I79_011747 (Synaptic vesicle membrane protein VAT-1-like), Cricetulus griseus

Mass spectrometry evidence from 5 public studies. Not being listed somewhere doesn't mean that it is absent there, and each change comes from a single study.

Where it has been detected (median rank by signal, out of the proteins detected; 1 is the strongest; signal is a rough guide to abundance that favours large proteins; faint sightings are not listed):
- CHO-K1 cells	rank 220 of 4400 (3 studies, 200 to 740)
- CHO-K1GS cells	rank 560 of 4700 (1 study)

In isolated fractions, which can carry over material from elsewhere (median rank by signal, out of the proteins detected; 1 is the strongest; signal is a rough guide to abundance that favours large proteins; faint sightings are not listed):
- CHO cells, culture medium	rank 100 of 1400 (1 study)
- CHO cells, subcellular fractions pooled	rank 310 of 4600 (1 study)

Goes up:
- non-antibody-producing CHO-K1GS cells grown in shake-flask culture; stationary phase (168 h) vs exponential growth phase (96 h): 1.5-fold (n=4)